# ZMO0153 – Probable transcriptional regulatory protein ZMO0153, Zymomonas mobilis

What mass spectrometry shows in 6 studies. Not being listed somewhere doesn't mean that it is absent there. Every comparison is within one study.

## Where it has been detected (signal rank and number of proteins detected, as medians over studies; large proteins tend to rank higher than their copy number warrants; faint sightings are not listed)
  cultured cells [#240 of 1500 (6 studies, 110 to 300)]

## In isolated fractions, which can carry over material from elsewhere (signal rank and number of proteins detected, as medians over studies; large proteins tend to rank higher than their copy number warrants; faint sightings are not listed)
  cultured cells, culture medium [#340 of 1200 (1 study)]

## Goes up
  Zymomonas mobilis ZM4 cultures grown anaerobically; 100% hydrolysate vs minimal medium: 1.7-fold (n=3)

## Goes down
  cell pellets of Zymomonas mobilis ZM4 expressing Caulobacter crescentus glycosyl hydrolase GH3; cellobiose-adapted growth vs glucose growth: 2.8-fold (n=3)
  extracellular fraction (culture supernatant) of Zymomonas mobilis ZM4 expressing Caulobacter crescentus glycosyl hydrolase GH3; cellobiose-adapted growth vs glucose growth: 1.8-fold (n=3)
  anaerobic minimal-medium cultures of Zymomonas mobilis ZM4 grown on glucose; 6 h vs first sample during ammonium-limited shift to N2 fixation: 1.6-fold (n=3)
  Zymomonas mobilis ZM4 cultures grown anaerobically; 0.8 M ethanol vs untreated minimal medium: 1.5-fold (n=3)
  Zymomonas mobilis ZM4 cultures grown anaerobically; 0.15 M isobutanol vs untreated minimal medium: 2-fold (n=4)